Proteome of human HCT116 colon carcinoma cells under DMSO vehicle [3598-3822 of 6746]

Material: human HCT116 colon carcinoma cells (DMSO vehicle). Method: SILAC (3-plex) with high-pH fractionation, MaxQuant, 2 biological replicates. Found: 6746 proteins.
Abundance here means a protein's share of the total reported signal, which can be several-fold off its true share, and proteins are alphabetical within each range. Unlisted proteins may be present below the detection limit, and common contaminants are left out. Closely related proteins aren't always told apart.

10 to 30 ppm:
- ATP-binding cassette sub-family B member 7, mitochondrial (ABCB7) [B4DGL8]
- Lysophosphatidylserine lipase ABHD12 (ABHD12) [Q8N2K0]
- Protein ABHD14B (ABHD14B) [F8W9U3]
- BRISC complex subunit Abraxas 2 (ABRAXAS2) [Q15018]
- Acetyl-coenzyme A synthetase, cytoplasmic (ACSS2) [Q9NR19]
- Actin-related protein 5 (ACTR5) [Q9H9F9]
- Actin-related protein 8 (ACTR8) [Q9H981]
- Disintegrin and metalloproteinase domain-containing protein 9 (ADAM9) [Q13443]
- Gamma-adducin (ADD3) [Q9UEY8]
- RAC-alpha serine/threonine-protein kinase (AKT1) [P31749]
- Alpha-1,3/1,6-mannosyltransferase ALG2 (ALG2) [Q9H553]
- RNA demethylase ALKBH5 (ALKBH5) [Q6P6C2]
- Methylthioribulose-1-phosphate dehydratase (APIP) [Q96GX9]
- Amphiregulin (AREG) [P15514]
- Rho guanine nucleotide exchange factor 12 (ARHGEF12) [Q9NZN5]
- AT-rich interactive domain-containing protein 1B (ARID1B) [Q8NFD5]
- ADP-ribosylation factor-like protein 2-binding protein (ARL2BP) [H3BU49]
- Armadillo repeat-containing protein 10 (ARMC10) [Q8N2F6]
- Armadillo repeat-containing X-linked protein 3 (ARMCX3) [Q9UH62]
- Beta-arrestin-2 (ARRB2) [P32121]
- Acid ceramidase (ASAH1) [E7EMM4]
- Tether containing UBX domain for GLUT4 (ASPSCR1) [Q9BZE9]
- Activating transcription factor 7-interacting protein 1 (ATF7IP) [Q6VMQ6]
- Autophagy-related protein 9A (ATG9A) [Q7Z3C6]
- ATP synthase F(0) complex subunit j, mitochondrial (ATP5MJ) [P56378]
- Serine/threonine-protein kinase ATR (ATR) [Q13535]
- BAG family molecular chaperone regulator 4 (BAG4) [O95429]
- Mitochondrial chaperone BCS1 (BCS1L) [Q9Y276]
- Vesicle transport protein SEC20 (BNIP1) [Q12981]
- BRCA1-associated protein (BRAP) [J3KNN7]
- Ashwin (C2orf49) [Q9BVC5]
- CDK2-associated and cullin domain-containing protein 1 (CACUL1) [Q86Y37]
- Calmodulin-regulated spectrin-associated protein 1 (CAMSAP1) [Q5T5Y3]
- Probable cysteine--tRNA ligase, mitochondrial (CARS2) [Q9HA77]
- Protein CASC3 (CASC3) [O15234]
- Caspase-6 (CASP6) [P55212]
- Chromobox protein homolog 2 (CBX2) [Q14781]
- Coiled-coil domain-containing protein 25 (CCDC25) [Q86WR0]
- Cyclin-A2 (CCNA2) [P20248]
- Cyclin-H (CCNH) [P51946]
- Tetraspanin (CD81) [E9PJK1]
- Cell division cycle-associated protein 2 (CDCA2) [E9PEI0]
- Chromodomain Y-like protein (CDYL) [Q9Y232]
- Centromere protein K (CENPK) [D6RHD3]
- Centrosomal protein of 85 kDa (CEP85) [Q6P2H3]
- Ceramide synthase 6 (CERS6) [Q6ZMG9]
- Serine/threonine-protein kinase Chk2 (CHEK2) [O96017]
- Charged multivesicular body protein 4a (CHMP4A) [Q9BY43]
- Chromatin accessibility complex protein 1 (CHRAC1) [E5RGS9]
- Protein CLEC16A (CLEC16A) [Q2KHT3]
- Polyribonucleotide 5'-hydroxyl-kinase Clp1 (CLP1) [Q92989]
- Clusterin (CLU) [P10909]
- Ubiquinone biosynthesis monooxygenase COQ6, mitochondrial (COQ6) [Q9Y2Z9]
- Cytochrome c oxidase subunit 6B1 (COX6B1) [P14854]
- Copine-7 (CPNE7) [Q9UBL6]
- CREB-regulated transcription coactivator 3 (CRTC3) [Q6UUV7]
- Cleavage stimulation factor subunit 2 tau variant (CSTF2T) [Q9H0L4]
- CTD small phosphatase-like protein 2 (CTDSPL2) [Q05D32]
- Differentially expressed in FDCP 6 homolog (DEF6) [Q9H4E7]
- Diacylglycerol kinase alpha (DGKA) [P23743]
- Putative ATP-dependent RNA helicase DHX57 (DHX57) [Q6P158]
- Disks large homolog 3 (DLG3) [Q92796]
- DnaJ homolog subfamily B member 12 (DNAJB12) [Q9NXW2]
- DnaJ homolog subfamily C member 5 (DNAJC5) [Q9H3Z4]
- Protein ecdysoneless homolog (ECD) [O95905]
- Protein ECT2 (ECT2) [Q9H8V3]
- Eukaryotic translation initiation factor 4 gamma 3 (EIF4G3) [O43432]
- Very long chain fatty acid elongase 1 (ELOVL1) [Q9BW60]
- Band 4.1-like protein 1 (EPB41L1) [Q9H4G0]
- Exocyst complex component 5 (EXOC5) [O00471]
- FAST kinase domain-containing protein 5, mitochondrial (FASTKD5) [Q7L8L6]
- F-box only protein 11 (FBXO11) [Q86XK2]
- F-box only protein 21 (FBXO21) [Q4G104]
- rRNA-processing protein FCF1 homolog (FCF1) [G3V5S9]
- Adrenodoxin, mitochondrial (FDX1) [P10109]
- Flotillin-2 (FLOT2) [Q14254]
- Lysosomal acid glucosylceramidase (GBA1) [P04062]
- 2-amino-3-ketobutyrate coenzyme A ligase, mitochondrial (GCAT) [O75600]
- Glutaryl-CoA dehydrogenase, mitochondrial (GCDH) [Q92947]
- Growth/differentiation factor 15 (GDF15) [Q99988]
- Ribosome-releasing factor 2, mitochondrial (GFM2) [Q969S9]
- Beta-galactosidase (GLB1) [P16278]
- Glutamine synthetase (GLUL) [P15104]
- Golgi phosphoprotein 3-like (GOLPH3L) [Q9H4A5]
- GRIP1-associated protein 1 (GRIPAP1) [Q4V328]
- General transcription factor IIH subunit 4 (GTF2H4) [Q92759]
- Translation factor GUF1, mitochondrial (GUF1) [Q8N442]
- HAUS augmin-like complex subunit 3 (HAUS3) [Q68CZ6]
- Haloacid dehalogenase-like hydrolase domain-containing protein 3 (HDHD3) [Q9BSH5]
- Histone PARylation factor 1 (HPF1) [Q9NWY4]
- Serine protease HTRA2, mitochondrial (HTRA2) [O43464]
- Interferon-induced protein with tetratricopeptide repeats 5 (IFIT5) [Q13325]
- Integrator complex subunit 5 (INTS5) [Q6P9B9]
- Integrator complex subunit 8 (INTS8) [Q75QN2]
- Isovaleryl-CoA dehydrogenase, mitochondrial (IVD) [P26440]
- Uncharacterized protein KIAA1143 (KIAA1143) [Q96AT1]
- Lethal(3)malignant brain tumor-like protein 3 (L3MBTL3) [Q96JM7]
- Lysosome-associated membrane glycoprotein 2 (LAMP2) [P13473]
- Legumain (LGMN) [Q99538]
- Lon protease homolog 2, peroxisomal (LONP2) [Q86WA8]
- DISP complex protein LRCH3 (LRCH3) [Q96II8]
- Volume-regulated anion channel subunit LRRC8A (LRRC8A) [Q8IWT6]
- Leucine-rich repeat flightless-interacting protein 2 (LRRFIP2) [Q9Y608]
- MAP7 domain-containing protein 1 (MAP7D1) [Q3KQU3]
- Myc-associated zinc finger protein (MAZ) [P56270]
- Mediator of RNA polymerase II transcription subunit 27 (MED27) [Q6P2C8]
- Large ribosomal subunit protein bL34m (MRPL34) [Q9BQ48]
- Small ribosomal subunit protein uS11m (MRPS11) [P82912]
- Small ribosomal subunit protein uS12m (MRPS12) [O15235]
- Small ribosomal subunit protein bS18m (MRPS18C) [Q9Y3D5]
- Cytochrome c oxidase subunit 1 (MT-CO1) [P00395]
- 5-formyltetrahydrofolate cyclo-ligase (MTHFS) [P49914]
- Myeloid-associated differentiation marker (MYADM) [C9JJV6]
- N-alpha-acetyltransferase 16, NatA auxiliary subunit (NAA16) [Q6N069]
- NGFI-A-binding protein 2 (NAB2) [Q15742]
- Nucleus accumbens-associated protein 1 (NACC1) [Q96RE7]
- Nectin-3 (NECTIN3) [Q9NQS3]
- Na(+)/H(+) exchange regulatory cofactor NHE-RF2 (NHERF2) [Q15599]
- Nucleoside diphosphate kinase 3 (NME3) [Q13232]
- NPC intracellular cholesterol transporter 1 (NPC1) [O15118]
- Histone-lysine N-methyltransferase NSD2 (NSD2) [O96028]
- Non-structural maintenance of chromosomes element 4 homolog A (NSMCE4A) [Q9NXX6]
- Nuclear speckle splicing regulatory protein 1 (NSRP1) [Q9H0G5]
- 5-cytosine rRNA methyltransferase NSUN4 (NSUN4) [Q96CB9]
- Cancer-related nucleoside-triphosphatase (NTPCR) [Q9BSD7]
- Nuclear ubiquitous casein and cyclin-dependent kinase substrate 1 (NUCKS1) [Q9H1E3]
- NAD-capped RNA hydrolase NUDT12 (NUDT12) [Q9BQG2]
- Bis(5'-nucleosyl)-tetraphosphatase [asymmetrical] (NUDT2) [P50583]
- Diphosphoinositol polyphosphate phosphohydrolase 2 (NUDT4) [Q9NZJ9]
- Origin recognition complex subunit 1 (ORC1) [Q13415]
- Oxysterol-binding protein-related protein 10 (OSBPL10) [Q9BXB5]
- Mitochondrial inner membrane protein OXA1L (OXA1L) [Q15070]
- PABIR family member 2 (PABIR2) [Q7Z309]
- Pantothenate kinase 3 (PANK3) [Q9H999]
- PARVA [J3KNQ4]
- Alpha-parvin (PARVA) [Q9NVD7]
- Protein PAT1 homolog 1 (PATL1) [Q86TB9]
- Protein PAXX (PAXX) [Q9BUH6]
- Pre-B-cell leukemia transcription factor-interacting protein 1 (PBXIP1) [Q96AQ6]
- Phosducin-like protein (PDCL) [Q13371]
- Chronophin (PDXP) [Q96GD0]
- PDZ domain-containing protein 8 (PDZD8) [Q8NEN9]
- Peroxisomal membrane protein PEX16 (PEX16) [Q9Y5Y5]
- Peroxisomal biogenesis factor 3 (PEX3) [P56589]
- PHD finger protein 23 (PHF23) [I3L4Q4]
- Pleckstrin homology-like domain family A member 1 (PHLDA1) [R4GND3]
- Phosphatidylinositol 4-kinase alpha (PI4KA) [J3KN10]
- Phosphatidylserine decarboxylase proenzyme, mitochondrial (PISD) [H0Y7P7]
- DNA polymerase subunit gamma-1 (POLG) [P54098]
- DNA-directed RNA polymerases I, II, and III subunit RPABC2 (POLR2F) [U3KPY1]
- DNA-directed RNA polymerase III subunit RPC2 (POLR3B) [Q9NW08]
- DNA-directed RNA polymerase III subunit RPC5 (POLR3E) [Q9NVU0]
- Protein O-mannose kinase (POMK) [Q9H5K3]
- Ribonuclease P protein subunit p20 (POP7) [C9JYM0]
- Serine/threonine-protein phosphatase 2A 56 kDa regulatory subunit alpha isoform (PPP2R5A) [Q15172]
- Serine/threonine-protein phosphatase 2A 56 kDa regulatory subunit gamma isoform (PPP2R5C) [Q13362]
- Lysosomal Pro-X carboxypeptidase (PRCP) [P42785]
- 5'-AMP-activated protein kinase subunit beta-1 (PRKAB1) [Q9Y478]
- Proteasome assembly chaperone 2 (PSMG2) [V9GZ55]
- Prostaglandin reductase 2 (PTGR2) [Q8N8N7]
- Protein tyrosine phosphatase type IVA 1 (PTP4A1) [Q93096]
- Pseudouridine-5'-phosphatase (PUDP) [Q08623]
- Ras-related protein Rab-5B (RAB5B) [P61020]
- Rab GTPase-binding effector protein 1 (RABEP1) [Q15276]
- Ras-related protein Rap-1A (RAP1A) [P62834]
- Ras and Rab interactor 1 (RIN1) [Q13671]
- E3 ubiquitin-protein ligase RNF114 (RNF114) [Q9Y508]
- Ribosomal protein uL24-like (RPL26L1) [Q9UNX3]
- Ribonuclease P protein subunit p25-like protein (RPP25L) [Q8N5L8]
- Ras-related protein R-Ras (RRAS) [P10301]
- Replication termination factor 2 (RTF2) [Q9BY42]
- Sacsin (SACS) [Q9NZJ4]
- Sterile alpha motif domain-containing protein 1 (SAMD1) [Q6SPF0]
- Secretory carrier-associated membrane protein 2 (SCAMP2) [O15127]
- Stromal cell-derived factor 2 (SDF2) [Q99470]
- SHC SH2 domain-binding protein 1 (SHCBP1) [Q8NEM2]
- Solute carrier family 35 member E1 (SLC35E1) [Q96K37]
- Pre-mRNA-splicing factor SLU7 (SLU7) [O95391]
- SWI/SNF-related matrix-associated actin-dependent regulator of chromatin subfamily A member 1 (SMARCA1) [P28370]
- Vacuolar-sorting protein SNF8 (SNF8) [Q96H20]
- U4/U6.U5 small nuclear ribonucleoprotein 27 kDa protein (SNRNP27) [Q8WVK2]
- Sorting nexin-17 (SNX17) [Q15036]
- Serine/arginine-rich splicing factor 4 (SRSF4) [Q08170]
- Cohesin subunit SA-1 (STAG1) [Q8WVM7]
- Stomatin (STOM) [P27105]
- Striatin-interacting protein 1 (STRIP1) [Q5VSL9]
- Syntaxin-5 (STX5) [Q13190]
- Small ubiquitin-related modifier 3 (SUMO3) [P55854]
- Synaptojanin-2-binding protein (SYNJ2BP) [P57105]
- TRAF family member-associated NF-kappa-B activator (TANK) [Q92844]
- Protein TASOR 2 (TASOR2) [Q5VWN6]
- TBC1 domain family member 22A (TBC1D22A) [Q8WUA7]
- Transcription factor 20 (TCF20) [Q9UGU0]
- Tyrosyl-DNA phosphodiesterase 2 (TDP2) [O95551]
- Protein THEM6 (THEM6) [Q8WUY1]
- Mitochondrial import inner membrane translocase subunit Tim10 (TIMM10) [P62072]
- Mitochondrial import inner membrane translocase subunit Tim17-A (TIMM17A) [Q99595]
- Mitochondrial import inner membrane translocase subunit Tim21 (TIMM21) [Q9BVV7]
- Complex I assembly factor TIMMDC1, mitochondrial (TIMMDC1) [Q9NPL8]
- Transmembrane emp24 domain-containing protein 1 (TMED1) [Q13445]
- Trinucleotide repeat-containing gene 6B protein (TNRC6B) [Q9UPQ9]
- Target of Myb1 membrane trafficking protein (TOM1) [O60784]
- DNA topoisomerase 3-alpha (TOP3A) [Q13472]
- EKC/KEOPS complex subunit TP53RK (TP53RK) [Q96S44]
- Thiopurine S-methyltransferase (TPMT) [P51580]
- E3 ubiquitin-protein ligase TRIM32 (TRIM32) [Q13049]
- tRNA methyltransferase 10 homolog A (TRMT10A) [Q8TBZ6]
- TSC22 domain family protein 1 (TSC22D1) [Q15714]
- tRNA-splicing endonuclease subunit Sen54 (TSEN54) [Q7Z6J9]
- Ubiquitin-associated domain-containing protein 2 (UBAC2) [Q8NBM4]
- Ubiquitin-conjugating enzyme E2 R2 (UBE2R2) [Q712K3]
- Cytochrome b-c1 complex subunit 6, mitochondrial (UQCRH) [P07919]
- Ubiquitin carboxyl-terminal hydrolase 13 (USP13) [Q92995]
- Intermembrane lipid transfer protein VPS13C (VPS13C) [Q709C8]
- Vacuolar protein-sorting-associated protein 25 (VPS25) [Q9BRG1]
- Vacuolar protein-sorting-associated protein 36 (VPS36) [Q86VN1]
- Vacuolar protein sorting-associated protein 51 homolog (VPS51) [Q9UID3]
- WD repeat-containing protein 48 (WDR48) [Q8TAF3]
- Wolframin (WFS1) [O76024]
- 5'-3' exoribonuclease 1 (XRN1) [Q8IZH2]
- Zinc finger CCCH-type containing 12C (ZC3H12C) [E9PP00]
- Nuclear-interacting partner of ALK (ZC3HC1) [C9J0I9]
- Zinc finger FYVE domain-containing protein 16 (ZFYVE16) [Q7Z3T8]
- Zinc finger MYM-type protein 3 (ZMYM3) [Q14202]
- MYND-type zinc finger-containing chromatin reader ZMYND8 (ZMYND8) [Q9ULU4]